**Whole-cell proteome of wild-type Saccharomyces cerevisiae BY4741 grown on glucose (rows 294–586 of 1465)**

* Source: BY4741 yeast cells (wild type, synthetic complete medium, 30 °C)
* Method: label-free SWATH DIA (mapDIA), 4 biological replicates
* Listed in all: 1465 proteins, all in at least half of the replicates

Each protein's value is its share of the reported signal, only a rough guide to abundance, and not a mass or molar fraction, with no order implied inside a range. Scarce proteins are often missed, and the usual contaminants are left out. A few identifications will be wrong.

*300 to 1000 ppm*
* 2/YCR009C/reverse_YEL065W
* 2/YDR033W/YBR054W
* 2/YDR035W/YBR249C
* 2/YDR225W/YBL003C
* 2/YGL210W/YER031C
* 2/YGR204W/YBR084W
* 2/YHR106W/YDR353W
* 2/YIL066C/YER070W
* 2/YJR045C/YEL030W
* 2/YKL157W/YHR047C
* 2/YML124C/YML085C
* 2/YMR120C/YLR028C
* 2/YMR314W/reverse_YPL183C
* 2/YNL162W/YHR141C
* 2/YOL086C/YMR303C
* 2/YPL004C/YGR086C
* 2/YPL119C/YOR204W
* 2/YPL171C/YHR179W
* 3/YNL009W/YLR174W/YDL066W
* 3/YOR133W/YDR385W/reverse_YOL049W
* 3/YPL119C/YOR204W/YNL112W
* 31/YPR158W-B/YPR158C-D/YPR137C-B/YPL257W
* 4/YHR215W/YBR093C/YBR092C/YAR071W
* 4/YML056C/YLR432W/YHR216W/YAR073W
* 4/YMR205C/YDR177W/reverse_YDR177W/revers
* 52/YPR158W-B/YPR158W-A/YPR158C-D/YPR158C
* 59/YPR158W-B/YPR158W-A/YPR158C-D/YPR158C
* ABF2 – ARS-binding factor 2, mitochondrial
* ACO2 – Homocitrate dehydratase, mitochondrial
* ADE12 – Adenylosuccinate synthetase
* ADE13 – Adenylosuccinate lyase
* ADE16 – Bifunctional purine biosynthesis protein ADE16
* ADE2 – Phosphoribosylaminoimidazole carboxylase
* ADE6 – Phosphoribosylformylglycinamidine synthase
* ADH2 – Alcohol dehydrogenase 2
* AIM29 – Altered inheritance rate of mitochondria protein 29
* AIM45 – Probable electron transfer flavoprotein subunit alpha, mitochondrial
* AIM9 – Altered inheritance of mitochondria protein 9, mitochondrial
* AIP1 – Actin-interacting protein 1
* ALD4 – Potassium-activated aldehyde dehydrogenase, mitochondrial
* APE1 – Vacuolar aminopeptidase 1
* APE2 – Aminopeptidase 2, mitochondrial
* APT1 – Adenine phosphoribosyltransferase 1
* ARA1 – D-arabinose dehydrogenase [NAD(P)+] heavy chain
* ARC19 – Actin-related protein 2/3 complex subunit 4
* ARC35 – Actin-related protein 2/3 complex subunit 2
* ARD1 – N-terminal acetyltransferase A complex catalytic subunit ARD1
* ARF2 – ADP-ribosylation factor 2
* ARG3 – Ornithine carbamoyltransferase
* ARG5,6 – Protein ARG5,6, mitochondrial
* ARG7 – Arginine biosynthesis bifunctional protein ArgJ, mitochondrial
* ARI1 – NADPH-dependent aldehyde reductase ARI1
* ARO7 – Chorismate mutase
* ARO9 – Aromatic amino acid aminotransferase 2
* ARP2 – Actin-related protein 2
* ASP1 – L-asparaginase 1
* ATP1 – ATP synthase subunit alpha, mitochondrial
* ATP3 – ATP synthase subunit gamma, mitochondrial
* ATP4 – ATP synthase subunit 4, mitochondrial
* BBC1 – Myosin tail region-interacting protein MTI1
* BCY1 – cAMP-dependent protein kinase regulatory subunit
* BFR1 – Nuclear segregation protein BFR1
* BNA1 – 3-hydroxyanthranilate 3,4-dioxygenase
* BNA6 – Nicotinate-nucleotide pyrophosphorylase [carboxylating]
* CAP2 – F-actin-capping protein subunit beta
* CAR2 – Ornithine aminotransferase
* CBR1 – NADH-cytochrome b5 reductase 1
* CCT3 – T-complex protein 1 subunit gamma
* CCT8 – T-complex protein 1 subunit theta
* CDC10 – Cell division control protein 10
* CDC33 – Eukaryotic translation initiation factor 4E
* CDC37 – Hsp90 co-chaperone Cdc37
* CDC48 – Cell division control protein 48
* CLC1 – Clathrin light chain
* CLU1 – Clustered mitochondria protein 1
* CMD1 – Calmodulin
* COR1 – Cytochrome b-c1 complex subunit 1, mitochondrial
* CPA1 – Carbamoyl phosphate synthase arginine-specific small chain
* CPR3 – Peptidyl-prolyl cis-trans isomerase C, mitochondrial
* CPR5 – Peptidyl-prolyl cis-trans isomerase D
* CPS1 – Carboxypeptidase S
* DAK1 – Dihydroxyacetone kinase 1
* DBP3 – ATP-dependent RNA helicase DBP3
* DPM1 – Dolichol-phosphate mannosyltransferase
* DRS1 – ATP-dependent RNA helicase DRS1
* DSK2 – Ubiquitin domain-containing protein DSK2
* EFM5 – Protein-lysine N-methyltransferase EFM5
* EGD2 – Nascent polypeptide-associated complex subunit alpha
* EHT1 – Medium-chain fatty acid ethyl ester synthase/esterase 2
* ERB1 – Ribosome biogenesis protein ERB1
* ERG1 – Squalene epoxidase ERG1
* ERG11 – Lanosterol 14-alpha demethylase CYP51
* ERG2 – C-8 sterol isomerase ERG2
* ERG4 – Delta(24(24(1)))-sterol reductase ERG4
* ERG6 – Sterol 24-C-methyltransferase ERG6
* ERG9 – Squalene synthase ERG9
* ERP1 – Protein ERP1
* ETR1 – Enoyl-[acyl-carrier-protein] reductase, mitochondrial
* FAA1 – Long-chain-fatty-acid--CoA ligase 1
* FAA4 – Long-chain-fatty-acid--CoA ligase 4
* FES1 – Hsp70 nucleotide exchange factor FES1
* FKS1 – 1,3-beta-glucan synthase component FKS1
* FPR2 – Peptidyl-prolyl cis-trans isomerase FPR2
* FRD1 – Fumarate reductase 1
* FRS2 – Phenylalanine--tRNA ligase alpha subunit
* FSF1 – Sideroflexin FSF1
* FSH1 – Family of serine hydrolases 1
* GAS5 – 1,3-beta-glucanosyltransferase GAS5
* GCN1 – eIF-2-alpha kinase activator GCN1
* GCV1 – Aminomethyltransferase, mitochondrial
* GCV2 – Glycine dehydrogenase (decarboxylating), mitochondrial
* GDI1 – Rab GDP-dissociation inhibitor
* GGC1 – Mitochondrial GTP/GDP carrier protein 1
* GIS2 – Zinc finger protein GIS2
* GLC7 – Serine/threonine-protein phosphatase PP1-2
* GLT1 – Glutamate synthase [NADH]
* GPD2 – Glycerol-3-phosphate dehydrogenase [NAD(+)] 2, mitochondrial
* GRE3 – NADPH-dependent aldose reductase GRE3
* GRS1 – Glycine--tRNA ligase 1, mitochondrial
* GRX1 – Glutaredoxin-1
* GRX2 – Glutaredoxin-2
* GRX5 – Monothiol glutaredoxin-5, mitochondrial
* GSF2 – Glucose-signaling factor 2
* HAS1 – ATP-dependent RNA helicase HAS1
* HCR1 – Eukaryotic translation initiation factor 3 subunit J
* HIS5 – Histidinol-phosphate aminotransferase
* HMF1 – Protein HMF1
* HMO1 – High mobility group protein 1
* HOM3 – Aspartokinase
* HPT1 – Hypoxanthine-guanine phosphoribosyltransferase
* HSP104 – Heat shock protein 104
* HSP12 – 12 kDa heat shock protein
* HSP26 – Heat shock protein 26
* HXK1 – Hexokinase-1
* HXT3 – Low-affinity glucose transporter HXT3
* ILV3 – Dihydroxy-acid dehydratase, mitochondrial
* ISD11 – Protein ISD11
* KAP95 – Importin subunit beta-1
* KAR2 – Endoplasmic reticulum chaperone BiP
* KGD1 – 2-oxoglutarate dehydrogenase, mitochondrial
* KGD2 – Dihydrolipoyllysine-residue succinyltransferase component of 2-oxoglutarate dehydrogenase complex, mitochondrial
* KRE33 – RNA cytidine acetyltransferase
* KRI1 – Protein KRI1
* LAP2 – Leucine aminopeptidase 2
* LEU1 – 3-isopropylmalate dehydratase
* LPD1 – Dihydrolipoyl dehydrogenase, mitochondrial
* LSC1 – Succinate--CoA ligase [ADP-forming] subunit alpha, mitochondrial
* LYS2 – L-2-aminoadipate reductase
* LYS20 – Homocitrate synthase, cytosolic isozyme
* MAE1 – NAD-dependent malic enzyme, mitochondrial
* MAP1 – Methionine aminopeptidase 1
* MCH4 – Probable transporter MCH4
* MCK1 – Protein kinase MCK1
* MCR1 – NADH-cytochrome b5 reductase 2
* MDH1 – Malate dehydrogenase, mitochondrial
* MDH3 – Malate dehydrogenase, peroxisomal
* MET13 – Methylenetetrahydrofolate reductase 2
* MEU1 – S-methyl-5'-thioadenosine phosphorylase
* MIS1 – C-1-tetrahydrofolate synthase, mitochondrial
* MNN9 – Mannan polymerase complexes subunit MNN9
* MNP1 – Large ribosomal subunit protein bL12m
* MRH1 – Protein MRH1
* MRP8 – Uncharacterized protein MRP8
* MRT4 – Ribosome assembly factor MRT4
* MTC1 – Maintenance of telomere capping protein 1
* NAT1 – N-terminal acetyltransferase A complex subunit NAT1
* NCE102 – Non-classical export protein 2
* NCP1 – NADPH--cytochrome P450 reductase
* NDE1 – External NADH-ubiquinone oxidoreductase 1, mitochondrial
* NEW1 – [NU+] prion formation protein 1
* NFS1 – Cysteine desulfurase, mitochondrial
* NHP2 – H/ACA ribonucleoprotein complex subunit NHP2
* NIF3 – NGG1-interacting factor 3
* NIT3 – Omega-amidase NIT3
* NMD3 – 60S ribosomal export protein NMD3
* NOG1 – Nucleolar GTP-binding protein 1
* NOP13 – Nucleolar protein 13
* NOP4 – Nucleolar protein 4
* NOP6 – Nucleolar protein 6
* NOP7 – Pescadillo homolog
* NPA3 – GPN-loop GTPase 1
* PAB1 – Polyadenylate-binding protein, cytoplasmic and nuclear
* PAN5 – 2-dehydropantoate 2-reductase
* PCS60 – Oxalate--CoA ligase
* PDA1 – Pyruvate dehydrogenase E1 component subunit alpha, mitochondrial
* PHB1 – Prohibitin-1
* PHB2 – Prohibitin-2
* PHO88 – SRP-independent targeting protein 3
* PMT2 – Dolichyl-phosphate-mannose--protein mannosyltransferase 2
* PNC1 – Nicotinamidase
* PNO1 – Pre-rRNA-processing protein PNO1
* POL30 – Proliferating cell nuclear antigen
* PRB1 – Cerevisin
* PRE7 – Proteasome subunit beta type-6
* PRE9 – Proteasome subunit alpha type-3
* PRP43 – Pre-mRNA-splicing factor ATP-dependent RNA helicase PRP43
* PRS3 – Ribose-phosphate pyrophosphokinase 3
* PRX1 – Peroxiredoxin PRX1, mitochondrial
* PSE1 – Importin subunit beta-3
* PUP3 – Proteasome subunit beta type-3
* PYC1 – Pyruvate carboxylase 1
* PYC2 – Pyruvate carboxylase 2
* QCR2 – Cytochrome b-c1 complex subunit 2, mitochondrial
* RAD23 – UV excision repair protein RAD23
* RIB3 – 3,4-dihydroxy-2-butanone 4-phosphate synthase
* RIM1 – Single-stranded DNA-binding protein RIM1, mitochondrial
* RKI1 – Ribose-5-phosphate isomerase
* RLP24 – Ribosome biogenesis protein RLP24
* RPA135 – DNA-directed RNA polymerase I subunit RPA135
* RPA190 – DNA-directed RNA polymerase I subunit RPA190
* RPL14B – Large ribosomal subunit protein eL14B
* RPL8A – Large ribosomal subunit protein eL8A
* RPN10 – 26S proteasome regulatory subunit RPN10
* RPN11 – Ubiquitin carboxyl-terminal hydrolase RPN11
* RPN6 – 26S proteasome regulatory subunit RPN6
* RPO21 – DNA-directed RNA polymerase II subunit RPB1
* RPS28A – Small ribosomal subunit protein eS28A
* RPS29B – Small ribosomal subunit protein uS14B
* RRP3 – ATP-dependent rRNA helicase RRP3
* RRP5 – rRNA biogenesis protein RRP5
* RVB1 – RuvB-like protein 1
* RVB2 – RuvB-like protein 2
* SAC1 – Phosphatidylinositol-3-phosphatase SAC1
* SAM4 – Homocysteine S-methyltransferase 2
* SBP1 – Single-stranded nucleic acid-binding protein
* SCP160 – Protein SCP160
* SCW10 – Probable family 17 glucosidase SCW10
* SCW4 – Probable family 17 glucosidase SCW4
* SEC17 – Alpha-soluble NSF attachment protein
* SEC23 – Protein transport protein SEC23
* SEC27 – Coatomer subunit beta'
* SEC53 – Phosphomannomutase
* SER3 – D-3-phosphoglycerate dehydrogenase 1
* SFA1 – S-(hydroxymethyl)glutathione dehydrogenase
* SHB17 – Sedoheptulose 1,7-bisphosphatase
* SKP1 – Suppressor of kinetochore protein 1
* SOL3 – 6-phosphogluconolactonase 3
* SPE3 – Spermidine synthase SPE3
* SPT5 – Transcription elongation factor SPT5
* SRP1 – Importin subunit alpha
* SRP21 – Signal recognition particle subunit SRP21
* SRV2 – Adenylyl cyclase-associated protein
* SUI3 – Eukaryotic translation initiation factor 2 subunit beta
* SUP45 – Eukaryotic peptide chain release factor subunit 1
* TDH1 – Glyceraldehyde-3-phosphate dehydrogenase 1
* TDH2 – Glyceraldehyde-3-phosphate dehydrogenase 2
* TDH3 – Glyceraldehyde-3-phosphate dehydrogenase 3
* TIF4631 – Eukaryotic initiation factor 4F subunit p150
* TIM13 – Mitochondrial import inner membrane translocase subunit TIM13
* TMA20 – Translation machinery-associated protein 20
* TMA46 – Translation machinery-associated protein 46
* TOM20 – Mitochondrial import receptor subunit TOM20
* TOM22 – Mitochondrial import receptor subunit TOM22
* TOM40 – Mitochondrial import receptor subunit TOM40
* TOM70 – Mitochondrial import receptor subunit TOM70
* TOS1 – Probable circularly permuted 1,3-beta-glucanase TOS1
* TPA1 – Prolyl 3,4-dihydroxylase TPA1
* TPS1 – Alpha,alpha-trehalose-phosphate synthase [UDP-forming] 56 kDa subunit
* TRM82 – tRNA (guanine-N(7)-)-methyltransferase non-catalytic subunit TRM82
* TRP2 – Anthranilate synthase component 1
* TUB1 – Tubulin alpha-1 chain
* TUB2 – Tubulin beta chain
* TUF1 – Elongation factor Tu, mitochondrial
* UBC1 – Ubiquitin-conjugating enzyme E2 1
* UBC13 – Ubiquitin-conjugating enzyme E2 13
* UGP1 – UTP--glucose-1-phosphate uridylyltransferase
* URA4 – Dihydroorotase
* URA5 – Orotate phosphoribosyltransferase 1
* UTR2 – Congo red hypersensitive protein 2
* VMA7 – V-type proton ATPase subunit F
* VPH1 – V-type proton ATPase subunit a, vacuolar isoform
* VTC3 – Vacuolar transporter chaperone 3 complex subunit 3
* VTC4 – Vacuolar transporter chaperone complex subunit 4
* WBP1 – Dolichyl-diphosphooligosaccharide--protein glycosyltransferase subunit WBP1
* WRS1 – Tryptophan--tRNA ligase, cytoplasmic
* WTM1 – Transcriptional modulator WTM1
* WWM1 – WW domain-containing protein WWM1
* XRN1 – 5'-3' exoribonuclease 1
* YDL086W – Putative carboxymethylenebutenolidase
* YDL124W – NADPH-dependent alpha-keto amide reductase
* YDR341C – Arginine--tRNA ligase, cytoplasmic
* YGP1 – Protein YGP1
* YHM2 – Citrate/oxoglutarate carrier protein
* YJL055W – LOG family protein YJL055W
* YKE2 – Prefoldin subunit 6
* YKT6 – Synaptobrevin homolog YKT6
* YLR179C – Uncharacterized protein YLR179C
* YMR099C – Glucose-6-phosphate 1-epimerase
* YNL108C – Uncharacterized protein YNL108C
* YPL225W – Protein PBDC1 homolog
* YPT1 – GTP-binding protein YPT1
* YRB1 – Ran-specific GTPase-activating protein 1
* ZWF1 – Glucose-6-phosphate 1-dehydrogenase